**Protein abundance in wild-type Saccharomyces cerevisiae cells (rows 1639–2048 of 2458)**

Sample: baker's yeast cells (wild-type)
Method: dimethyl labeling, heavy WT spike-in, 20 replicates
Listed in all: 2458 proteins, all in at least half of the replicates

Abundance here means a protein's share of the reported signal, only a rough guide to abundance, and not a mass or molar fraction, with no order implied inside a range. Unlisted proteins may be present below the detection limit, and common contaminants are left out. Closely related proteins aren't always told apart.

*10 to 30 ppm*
ADP1 – Probable ATP-dependent permease [P25371]
AIM21 – Altered inheritance of mitochondria protein 21 [P40563]
AIM6 – Altered inheritance of mitochondria protein 6 [Q07716]
AKL1 – Serine/threonine-protein kinase AKL1 [P38080]
APD1 – Actin patches distal protein 1 [P38281]
APL2 – AP-1 complex subunit beta-1 [P36000]
ARP8 – Actin-like protein ARP8 [Q12386]
AST1 – Protein AST1 [P35183]
ATG42 – Vacuolar serine-type carboxypeptidase ATG42 [P38109]
ATP11 – Protein ATP11, mitochondrial [P32453]
ATP20 – ATP synthase subunit g, mitochondrial [Q12233]
BDF1 – Bromodomain-containing factor 1 [P35817]
BNA5 – Kynureninase [Q05979]
BOS1 – Protein transport protein BOS1 [P25385]
BPL1 – Biotin--protein ligase [P48445]
BUD22 – Bud site selection protein 22 [Q04347]
BUD27 – Bud site selection protein 27 [P43573]
BUD6 – Bud site selection protein 6 [P41697]
CAB1 – Pantothenate kinase CAB1 [Q04430]
CAB2 – Phosphopantothenate--cysteine ligase CAB2 [P40506]
CAB3 – Coenzyme A biosynthesis protein 3 [P36076]
CAF16 – CCR4-associated factor 16 [P43569]
CBK1 – Serine/threonine-protein kinase CBK1 [P53894]
CDC1 – Cell division control protein 1 [P40986]
CDC14 – Tyrosine-protein phosphatase CDC14 [Q00684]
CEG1 – mRNA-capping enzyme subunit alpha [Q01159]
CIT2 – Citrate synthase, peroxisomal [P08679]
CKA1 – Casein kinase II subunit alpha [P15790]
CMS1 – Protein CMS1 [Q07897]
CPR7 – Peptidyl-prolyl cis-trans isomerase CYP7 [P47103]
CST6 – ATF/CREB activator 2 [P40535]
DAP1 – Damage response protein 1 [Q12091]
DBP7 – ATP-dependent RNA helicase DBP7 [P36120]
DFM1 – DER1-like family member protein 1 [Q12743]
DJP1 – DnaJ-like protein 1 [P40564]
DOM34 – Protein DOM34 [P33309]
DOT6 – Transcriptional regulatory protein DOT6 [P40059]
DPB4 – DNA polymerase epsilon subunit D [Q04603]
DSE4 – Glucan endo-1,3-beta-D-glucosidase 1 [P53753]
DUG2 – Probable di- and tripeptidase DUG2 [P38149]
EFG1 – rRNA-processing protein EFG1 [Q3E705]
EFM1 – Protein-lysine N-methyltransferase EFM1 [P38732]
EFR3 – Protein EFR3 [Q03653]
EHD3 – Small ribosomal subunit protein mS47 [P28817]
ELP4 – Elongator complex protein 4 [Q02884]
ERG24 – Delta(14)-sterol reductase ERG24 [P32462]
ERV41 – ER-derived vesicles protein ERV41 [Q04651]
ESF2 – Pre-rRNA-processing protein ESF2 [P53743]
EXG2 – Glucan 1,3-beta-glucosidase 2 [P52911]
FAP7 – Adenylate kinase isoenzyme 6 homolog FAP7 [Q12055]
FLC2 – Flavin carrier protein 2 [P39719]
FSH3 – Family of serine hydrolases 3 [Q99369]
GCD10 – tRNA (adenine(58)-N(1))-methyltransferase non-catalytic subunit TRM6 [P41814]
GNA1 – Glucosamine 6-phosphate N-acetyltransferase [P43577]
GRX7 – Monothiol glutaredoxin-7 [P38068]
GYP5 – GTPase-activating protein GYP5 [Q12344]
HIS6 – 1-(5-phosphoribosyl)-5-[(5-phosphoribosylamino)methylideneamino] imidazole-4-carboxamide isomerase [P40545]
IAH1 – Isoamyl acetate-hydrolyzing esterase [P41734]
IMP3 – U3 small nucleolar ribonucleoprotein protein IMP3 [P32899]
INO80 – Chromatin-remodeling ATPase INO80 [P53115]
IPI1 – Pre-rRNA-processing protein IPI1 [P38803]
IRC22 – Increased recombination centers protein 22 [P40006]
IRC24 – Benzil reductase ((S)-benzoin forming) IRC24 [P40580]
IXR1 – Intrastrand cross-link recognition protein [P33417]
JSN1 – Protein JSN1 [P47135]
KAR3 – Kinesin-like protein KAR3 [P17119]
KCS1 – Inositol hexakisphosphate kinase 1 [Q12494]
LIP5 – Lipoyl synthase, mitochondrial [P32875]
LSM2 – LSM complex subunit LSM2 [P38203]
LSM4 – LSM complex subunit LSM4 [P40070]
LSM5 – LSM complex subunit LSM5 [P40089]
LTP1 – Low molecular weight phosphotyrosine protein phosphatase [P40347]
MAK11 – Protein MAK11 [P20484]
MCX1 – ATP-dependent clpX-like chaperone, mitochondrial [P38323]
MEF1 – Elongation factor G, mitochondrial [P25039]
MIC19 – MICOS complex subunit MIC19 [P43594]
MMS2 – Ubiquitin-conjugating enzyme variant MMS2 [P53152]
MRPL3 – Large ribosomal subunit protein mL44 [P36516]
NAT5 – N-alpha-acetyltransferase NAT5 [Q08689]
NCB2 – Negative cofactor 2 complex subunit beta [Q92317]
NGR1 – Negative growth regulatory protein NGR1 [P32831]
NOC4 – Nucleolar complex protein 4 [Q06512]
NRP1 – Putative RNA-binding protein involved in heterochromatin assembly [P32770]
NUC1 – Mitochondrial nuclease [P08466]
NUP120 – Nucleoporin NUP120 [P35729]
NUP170 – Nucleoporin NUP170 [P38181]
NUS1 – Dehydrodolichyl diphosphate synthase complex subunit NUS1 [Q12063]
OCH1 – Initiation-specific alpha-1,6-mannosyltransferase [P31755]
ODC2 – Mitochondrial 2-oxodicarboxylate carrier 2 [Q99297]
ORM1 – Protein ORM1 [P53224]
OST5 – Dolichyl-diphosphooligosaccharide--protein glycosyltransferase subunit OST5 [Q92316]
PAM16 – Mitochondrial import inner membrane translocase subunit TIM16 [P42949]
PAM18 – Mitochondrial import inner membrane translocase subunit TIM14 [Q07914]
PDR17 – Phosphatidylinositol transfer protein PDR17 [P53844]
PET123 – Small ribosomal subunit protein mS26 [P17558]
PEX19 – Peroxisomal membrane protein import receptor PEX19 [Q07418]
PLB2 – Lysophospholipase 2 [Q03674]
PNP1 – Purine nucleoside phosphorylase [Q05788]
PNS1 – Protein PNS1 [Q12412]
POL12 – DNA polymerase alpha subunit B [P38121]
PRM15 – Phosphoribomutase [Q03262]
PRS2 – Ribose-phosphate pyrophosphokinase 2 [P38620]
PTA1 – Pre-tRNA-processing protein PTA1 [Q01329]
PTM1 – Membrane protein PTM1 [P32857]
RAD27 – Flap endonuclease 1 [P26793]
RCL1 – rRNA processing protein RCL1 [Q08096]
RDL2 – Thiosulfate sulfurtransferase RDL2, mitochondrial [Q08742]
REP2 – Partitioning protein REP2 [P03872]
REX2 – Oligoribonuclease, mitochondrial [P54964]
RIM2 – Mitochondrial pyrimidine nucleotide transporter RIM2 [P38127]
RKR1 – E3 ubiquitin-protein ligase listerin [Q04781]
RNH70 – RNA exonuclease 1 [P53331]
RPA12 – DNA-directed RNA polymerase I subunit RPA12 [P32529]
RPB11 – DNA-directed RNA polymerase II subunit RPB11 [P38902]
RPB5 – DNA-directed RNA polymerases I, II, and III subunit RPABC1 [P20434]
RPB9 – DNA-directed RNA polymerase II subunit RPB9 [P27999]
RPC34 – DNA-directed RNA polymerase III subunit RPC6 [P32910]
RQC1 – Ribosome quality control complex subunit 1 [Q05468]
RRP46 – Exosome complex component RRP46 [P53256]
RSA3 – Ribosome assembly protein 3 [Q05942]
RSC2 – Chromatin structure-remodeling complex subunit RSC2 [Q06488]
RTT103 – Regulator of Ty1 transposition protein 103 [Q05543]
RUD3 – GRIP domain-containing protein RUD3 [Q12234]
SAP190 – SIT4-associating protein SAP190 [P36123]
SCP1 – Transgelin [Q08873]
SDH8 – Succinate dehydrogenase assembly factor 4, mitochondrial [P38345]
SDS22 – Protein phosphatase 1 regulatory subunit SDS22 [P36047]
SDT1 – Suppressor of disruption of TFIIS [P53078]
SEC9 – Protein transport protein SEC9 [P40357]
SED5 – Integral membrane protein SED5 [Q01590]
SEG1 – Eisosome protein SEG1 [Q04279]
SGT1 – Protein SGT1 [Q08446]
SGV1 – Serine/threonine-protein kinase BUR1 [P23293]
SIT4 – Serine/threonine-protein phosphatase PP1-1 [P20604]
SKY1 – Serine/threonine-protein kinase SKY1 [Q03656]
SLT2 – Mitogen-activated protein kinase SLT2/MPK1 [Q00772]
SLX9 – Ribosome biogenesis protein SLX9 [P53251]
SMC1 – Structural maintenance of chromosomes protein 1 [P32908]
SOL2 – 6-phosphogluconolactonase-like protein 2 [P37262]
SPB4 – ATP-dependent rRNA helicase SPB4 [P25808]
SQT1 – Ribosome assembly protein SQT1 [P35184]
SRP102 – Signal recognition particle receptor subunit beta [P36057]
SUS1 – SAGA complex subunit SUS1 [Q6WNK7]
TBF1 – Protein TBF1 [Q02457]
TCD2 – tRNA threonylcarbamoyladenosine dehydratase 2 [P36101]
TIM10 – Mitochondrial import inner membrane translocase subunit TIM10 [P87108]
TMA23 – Protein TMA23 [Q03525]
TPO3 – Polyamine transporter 3 [Q06451]
TRM112 – Multifunctional methyltransferase subunit TRM112 [P53738]
TSC3 – Serine palmitoyltransferase-regulating protein TSC3 [Q3E790]
TVP18 – Golgi apparatus membrane protein TVP18 [Q04767]
UBA2 – Ubiquitin-activating enzyme E1-like [P52488]
UBA4 – Adenylyltransferase and sulfurtransferase UBA4 [P38820]
UBC6 – Ubiquitin-conjugating enzyme E2 6 [P33296]
UBC7 – Ubiquitin-conjugating enzyme E2 7 [Q02159]
UBP10 – Ubiquitin carboxyl-terminal hydrolase 10 [P53874]
UBX4 – UBX domain-containing protein 4 [P54730]
VAN1 – Mannan polymerase I complex VAN1 subunit [P23642]
VPS24 – Vacuolar protein-sorting-associated protein 24 [P36095]
VPS29 – Vacuolar protein sorting-associated protein 29 [P38759]
VPS4 – Vacuolar protein sorting-associated protein 4 [P52917]
VTS1 – RNA-binding protein VTS1 [Q08831]
YBR287W – Uncharacterized transporter YBR287W [P38355]
YGK1 – 5'-deoxynucleotidase YGK1 [P53144]
YGL082W – Uncharacterized protein YGL082W [P53155]
YGR026W – Uncharacterized membrane protein YGR026W [P53217]
YGR210C – Uncharacterized GTP-binding protein YGR210C [P42942]
YHR127W – Uncharacterized protein YHR127W [P38833]
YIL108W – Putative zinc metalloproteinase YIL108W [P40483]
YKL063C – Uncharacterized protein YKL063C [P35725]
YLH47 – LETM1 domain-containing protein YLH47, mitochondrial [Q06493]
YLR287C – Uncharacterized protein YLR287C [Q05881]
YME2 – Mitochondrial escape protein 2 [P32843]
YOR296W – Uncharacterized protein YOR296W [Q08748]

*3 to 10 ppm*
ADD66 – Proteasome assembly chaperone 2 [P36040]
AIM24 – Altered inheritance of mitochondria protein 24, mitochondrial [P47127]
AIM41 – Altered inheritance of mitochondria protein 41, mitochondrial [Q12032]
AIM46 – Altered inheritance of mitochondria protein 46, mitochondrial [P38885]
ALB1 – Ribosome biogenesis protein ALB1 [P47019]
ALD2 – Aldehyde dehydrogenase [NAD(P)+] 1 [P47771]
ALG6 – Dolichyl pyrophosphate Man9GlcNAc2 alpha-1,3-glucosyltransferase [Q12001]
ANR2 – Uncharacterized protein ANR2 [P36090]
APM1 – AP-1 complex subunit mu-1-I [Q00776]
APS3 – AP-3 complex subunit sigma [P47064]
ARF2 – ADP-ribosylation factor 2 [P19146]
ARP4 – Actin-related protein 4 [P80428]
ATF2 – Alcohol O-acetyltransferase 2 [P53296]
ATP19 – ATP synthase subunit K, mitochondrial [P81451]
AVL9 – Late secretory pathway protein AVL9 [Q12500]
AVT7 – Vacuolar amino acid transporter 7 [P40501]
BET1 – Protein transport protein BET1 [P22804]
BIO2 – Biotin synthase, mitochondrial [P32451]
BUD21 – U3 small nucleolar RNA-associated protein 16 [Q08492]
BZZ1 – Protein BZZ1 [P38822]
CAB4 – Phosphopantetheine adenylyltransferase [P53332]
CBP3 – Protein CBP3, mitochondrial [P21560]
CBP6 – Cytochrome B pre-mRNA-processing protein 6 [P07253]
CDC34 – Ubiquitin-conjugating enzyme E2-34 kDa [P14682]
CDC9 – DNA ligase 1 [P04819]
CGI121 – EKC/KEOPS complex subunit CGI121 [Q03705]
CKB1 – Casein kinase II subunit beta [P43639]
CKB2 – Casein kinase II subunit beta' [P38930]
CKS1 – Cyclin-dependent kinases regulatory subunit [P20486]
CNA1 – Serine/threonine-protein phosphatase 2B catalytic subunit A1 [P23287]
COQ5 – 2-methoxy-6-polyprenyl-1,4-benzoquinol methylase, mitochondrial [P49017]
CPP1 – Lipid-anchored plasma membrane protein CPP1 [P38216]
CUZ1 – CDC48-associated ubiquitin-like/zinc finger protein 1 [P53899]
DAP2 – Dipeptidyl aminopeptidase B [P18962]
DBP8 – ATP-dependent RNA helicase DBP8 [P38719]
DCP1 – mRNA-decapping enzyme subunit 1 [Q12517]
DET1 – Broad-range acid phosphatase DET1 [Q99288]
DHR2 – Probable ATP-dependent RNA helicase DHR2 [P36009]
DIC1 – Mitochondrial dicarboxylate transporter [Q06143]
DNF2 – Phospholipid-transporting ATPase DNF2 [Q12675]
DPP1 – Diacylglycerol pyrophosphate phosphatase 1 [Q05521]
DRS2 – Phospholipid-transporting ATPase DRS2 [P39524]
ECM25 – Protein ECM25 [P32525]
ECM32 – Putative ATP-dependent RNA helicase ECM32 [P32644]
ELO2 – Fatty acid elongase 2 [P25358]
ERV2 – FAD-linked sulfhydryl oxidase ERV2 [Q12284]
EXP1 – ER export of PMA1 protein 1 [Q07541]
FAR8 – Factor arrest protein 8 [Q05040]
FCF2 – rRNA-processing protein FCF2 [Q12035]
FDC1 – Ferulic acid decarboxylase 1 [Q03034]
FIS1 – Mitochondrial fission 1 protein [P40515]
FLC3 – Putative flavin carrier protein 3 [P53121]
FPS1 – Glycerol uptake/efflux facilitator protein [P23900]
FTR1 – Plasma membrane iron permease [P40088]
FUS3 – Mitogen-activated protein kinase FUS3 [P16892]
GAA1 – GPI transamidase component GAA1 [P39012]
GAL83 – SNF1 protein kinase subunit beta-3 [Q04739]
GCD14 – tRNA (adenine(58)-N(1))-methyltransferase catalytic subunit TRM61 [P46959]
GCG1 – Glutathione-specific gamma-glutamylcyclotransferase [P32656]
GDT1 – Divalent cation/proton antiporter GDT1 [P38301]
GIP3 – GLC7-interacting protein 3 [Q03016]
GOS1 – Golgi SNAP receptor complex member 1 [P38736]
GPA2 – Guanine nucleotide-binding protein alpha-2 subunit [P10823]
GPN2 – GPN-loop GTPase 2 [Q08726]
GRX4 – Monothiol glutaredoxin-4 [P32642]
GRX6 – Monothiol glutaredoxin-6 [Q12438]
GTB1 – Glucosidase 2 subunit beta [Q04924]
HAL5 – Serine/threonine-protein kinase HAL5 [P38970]
HEH2 – Inner nuclear membrane protein HEH2 [Q03281]
HIF1 – HAT1-interacting factor 1 [Q12373]
HLJ1 – Protein HLJ1 [P48353]
HRB1 – Serine/arginine (SR)-type shuttling mRNA binding protein HRB1 [P38922]
HSE1 – Class E vacuolar protein-sorting machinery protein HSE1 [P38753]
HSL1 – Probable serine/threonine-protein kinase HSL1 [P34244]
ILM1 – Protein ILM1 [P47155]
IML2 – Inclusion body clearance protein IML2 [P47031]
IOC4 – ISWI one complex protein 4 [Q04213]
IRA2 – Inhibitory regulator protein IRA2 [P19158]
JIP5 – WD repeat-containing protein JIP5 [Q06214]
KAE1 – tRNA N6-adenosine threonylcarbamoyltransferase [P36132]
KIN2 – Serine/threonine-protein kinase KIN2 [P13186]
KRE9 – Cell wall synthesis protein KRE9 [P39005]
LNP1 – Endoplasmic reticulum junction formation protein lunapark [P38878]
LOA1 – Lysophosphatidic acid:oleoyl-CoA acyltransferase 1 [Q06508]
LOS1 – Exportin-T [P33418]
LSM3 – LSM complex subunit LSM3 [P57743]
LSM7 – LSM complex subunit LSM7 [P53905]
LYP1 – Lysine-specific permease [P32487]
MAM3 – Protein MAM3 [Q12296]
MCM5 – Minichromosome maintenance protein 5 [P29496]
MCM7 – DNA replication licensing factor MCM7 [P38132]
MEH1 – Protein MEH1 [Q02205]
MGM1 – Dynamin-like GTPase MGM1, mitochondrial [P32266]
MHP1 – MAP-homologous protein 1 [P43638]
MIC26 – MICOS subunit MIC26 [P50087]
MID2 – Cell wall integrity sensor MID2 [P36027]
MIT1 – Transcriptional regulator MIT1 [P40002]
MLC2 – Myosin light chain 2 [Q06580]
MLF3 – Protein MLF3 [P32047]
MNS1 – Endoplasmic reticulum mannosyl-oligosaccharide 1,2-alpha-mannosidase [P32906]
MOG1 – Nuclear import protein MOG1 [P47123]
MPM1 – Mitochondrial peculiar membrane protein 1 [P40364]
MRP1 – Small ribosomal subunit protein mS43 [P10662]
MRP7 – Large ribosomal subunit protein bL27m [P12687]
MRPL13 – Large ribosomal subunit protein mL50 [Q02204]
MRPL22 – Large ribosomal subunit protein uL22m [P53881]
MRPS35 – Small ribosomal subunit protein mS45 [P53292]
NAB2 – Nuclear polyadenylated RNA-binding protein NAB2 [P32505]
NEO1 – Phospholipid-transporting ATPase NEO1 [P40527]
NGL2 – RNA exonuclease NGL2 [Q03264]
NHP10 – Non-histone protein 10 [Q03435]
NMA2 – Nicotinamide/nicotinic acid mononucleotide adenylyltransferase 2 [P53204]
NNR2 – ATP-dependent (S)-NAD(P)H-hydrate dehydratase [P36059]
NUP82 – Nucleoporin NUP82 [P40368]
NUP85 – Nucleoporin NUP85 [P46673]
OCA1 – Putative tyrosine-protein phosphatase OCA1 [P50946]
OSH3 – Oxysterol-binding protein homolog 3 [P38713]
OTU1 – Ubiquitin thioesterase OTU1 [P43558]
OXA1 – Mitochondrial inner membrane protein OXA1 [P39952]
PAN3 – PAN2-PAN3 deadenylation complex subunit PAN3 [P36102]
PBR1 – Uncharacterized oxidoreductase YNL181W [P53878]
PBS2 – MAP kinase kinase PBS2 [P08018]
PBY1 – Probable tubulin--tyrosine ligase PBY1 [P38254]
PCC1 – EKC/KEOPS complex subunit PCC1 [Q3E833]
PEX11 – Peroxisomal membrane protein PMP27 [Q12462]
PEX14 – Peroxisomal membrane protein PEX14 [P53112]
PIK1 – Phosphatidylinositol 4-kinase PIK1 [P39104]
PKC1 – Protein kinase C-like 1 [P24583]
PLP2 – Phosducin-like protein 2 [Q12017]
POL1 – DNA polymerase alpha catalytic subunit A [P13382]
POL2 – DNA polymerase epsilon catalytic subunit A [P21951]
POM34 – Nucleoporin POM34 [Q12445]
PPH21 – Serine/threonine-protein phosphatase PP2A-1 catalytic subunit [P23594]
PPZ1 – Serine/threonine-protein phosphatase PP-Z1 [P26570]
PRI1 – DNA primase small subunit [P10363]
PRP19 – Pre-mRNA-processing factor 19 [P32523]
PST1 – Cell wall mannoprotein PST1 [Q12355]
PTC5 – [Pyruvate dehydrogenase [acetyl-transferring]]-phosphatase 1, mitochondrial [Q12511]
PUF4 – Pumilio homology domain family member 4 [P25339]
RAI1 – Decapping nuclease RAI1 [P53063]
RBA50 – RNA polymerase II-associated protein RBA50 [Q04418]
RFC5 – Replication factor C subunit 5 [P38251]
RGD1 – RHO GTPase-activating protein RGD1 [P38339]
RIB1 – GTP cyclohydrolase-2 [P38066]
RIB5 – Riboflavin synthase [P38145]
RIO1 – Serine/threonine-protein kinase RIO1 [Q12196]
RKM4 – Ribosomal lysine N-methyltransferase 4 [Q12504]
RNA14 – mRNA 3'-end-processing protein RNA14 [P25298]
RNA15 – mRNA 3'-end-processing protein RNA15 [P25299]
RPB8 – DNA-directed RNA polymerases I, II, and III subunit RPABC3 [P20436]
RPC25 – DNA-directed RNA polymerase III subunit RPC8 [P35718]
RRP17 – Ribosomal RNA-processing protein 17 [Q04031]
RRP45 – Exosome complex component RRP45 [Q05636]
RSE1 – Pre-mRNA-splicing factor RSE1 [Q04693]
RSM19 – Small ribosomal subunit protein uS19m [P53733]
RSM24 – Small ribosomal subunit protein mS35 [Q03976]
RUB1 – NEDD8-like protein RUB1 [Q03919]
SAM50 – Sorting assembly machinery 50 kDa subunit [P53969]
SCW10 – Probable family 17 glucosidase SCW10 [Q04951]
SDS24 – Protein SDS24 [P38314]
SEC8 – Exocyst complex component SEC8 [P32855]
SED4 – Putative guanine nucleotide-exchange factor SED4 [P25365]
SGD1 – Suppressor of glycerol defect protein 1 [Q06132]
SGN1 – RNA-binding protein SGN1 [P40561]
SHE2 – SWI5-dependent HO expression protein 2 [P36068]
SHQ1 – Protein SHQ1 [P40486]
SIF2 – SIR4-interacting protein SIF2 [P38262]
SIL1 – Nucleotide exchange factor SIL1 [Q08199]
SIP5 – Protein SIP5 [P40210]
SKI6 – Exosome complex component SKI6 [P46948]
SKT5 – Chitin synthase regulator SKT5 [P34226]
SLF1 – Protein SLF1 [Q12034]
SLM1 – Phosphatidylinositol 4,5-bisphosphate-binding protein SLM1 [P40485]
SLM4 – Protein SLM4 [P38247]
SMF3 – Iron transporter SMF3 [Q12078]
SOL4 – 6-phosphogluconolactonase 4 [P53315]
SPC1 – Signal peptidase complex subunit 1 [P46965]
SPE2 – S-adenosylmethionine decarboxylase proenzyme [P21182]
SPE4 – Spermine synthase SPE4 [Q12455]
SRC1 – Inner nuclear membrane protein SRC1 [Q03707]
SRP21 – Signal recognition particle subunit SRP21 [P32342]
SSA3 – Heat shock protein SSA3 [P09435]
SSQ1 – Iron-sulfur cluster biogenesis chaperone, mitochondrial [Q05931]
STE4 – Guanine nucleotide-binding protein subunit beta [P18851]
STT4 – Phosphatidylinositol 4-kinase STT4 [P37297]
SUC2 – Invertase 2 [P00724]
SUM1 – Suppressor of mar1-1 protein [P46676]
SUN4/SIM1 – Probable secreted beta-glucosidase SUN4 [P53616]
TAF10 – SAGA complex/transcription factor TFIID complex subunit TAF10 [Q12030]
TCD1 – tRNA threonylcarbamoyladenosine dehydratase 1 [P38756]
TDA1 – Serine/threonine-protein kinase TDA1 [Q03533]
TFB2 – General transcription and DNA repair factor IIH subunit TFB2 [Q02939]
TGL1 – Sterol esterase TGL1 [P34163]
THI80 – Thiamine pyrophosphokinase [P35202]
TIM54 – Mitochondrial import inner membrane translocase subunit TIM54 [P47045]
TIM9 – Mitochondrial import inner membrane translocase subunit TIM9 [O74700]
TIP20 – Protein transport protein TIP20 [P33891]
TIP41 – Type 2A phosphatase activator TIP41 [Q12199]
TMA64 – Translation machinery-associated protein 64 [Q04600]
TOP1 – DNA topoisomerase 1 [P04786]
TRM2 – tRNA (uracil(54)-C(5))-methyltransferase [P33753]
TRM44 – tRNA (uracil-O(2)-)-methyltransferase [Q02648]
TRM9 – tRNA (carboxymethyluridine(34)-5-O)-methyltransferase [P49957]
TRS31 – Trafficking protein particle complex subunit 31 [Q03337]
TRX3 – Thioredoxin-3, mitochondrial [P25372]
TSR2 – Pre-rRNA-processing protein TSR2 [Q06672]
TYW3 – tRNA wybutosine-synthesizing protein 3 [P53177]
UBR1 – E3 ubiquitin-protein ligase UBR1 [P19812]
UGA2 – Succinate-semialdehyde dehydrogenase [NADP(+)] [P38067]
UME1 – Transcriptional regulatory protein UME1 [Q03010]
UNG1 – Uracil-DNA glycosylase [P12887]
UTP11 – U3 small nucleolar RNA-associated protein 11 [P34247]
VPS35 – Vacuolar protein sorting-associated protein 35 [P34110]
VPS60 – Vacuolar protein-sorting-associated protein 60 [Q03390]
VTC5 – Vacuole transporter chaperone complex subunit 5 [P38966]
YAP1802 – Clathrin coat assembly protein AP180B [P53309]
YBR053C – Uncharacterized protein YBR053C [P38235]
YBR259W – Uncharacterized protein YBR259W [P38338]
YCK3 – Casein kinase I homolog 3 [P39962]
YDL012C – Lipid-anchored protein YDL012C [Q12489]
YDL157C – Uncharacterized protein YDL157C, mitochondrial [Q12082]
YER034W – Uncharacterized protein YER034W [P40022]
YER134C – Putative magnesium-dependent phosphatase YER134C [P40081]
YFH1 – Frataxin homolog, mitochondrial [Q07540]
YGR111W – Uncharacterized protein YGR111W [P53265]
YIF1 – Protein transport protein YIF1 [P53845]
YIL002W-A – Uncharacterized protein YIL002W-A [Q3E7Z5]
YIP4 – Protein YIP4 [P53093]
YJR096W – Uncharacterized oxidoreductase YJR096W [P47137]
YLR345W – Putative 6-phosphofructo-2-kinase/fructose-2,6-bisphosphatase YLR345W [Q06137]
YMC1 – Mitochondrial glycine transporter YMC1 [P32331]
YOR020W-A – Uncharacterized protein YOR020W-A [Q3E824]
YOR131C – Uncharacterized hydrolase YOR131C [Q12486]
YPQ1 – Vacuolar lysine transporter YPQ1 [Q12010]
YSC84 – Protein YSC84 [P32793]
YUH1 – Ubiquitin carboxyl-terminal hydrolase YUH1 [P35127]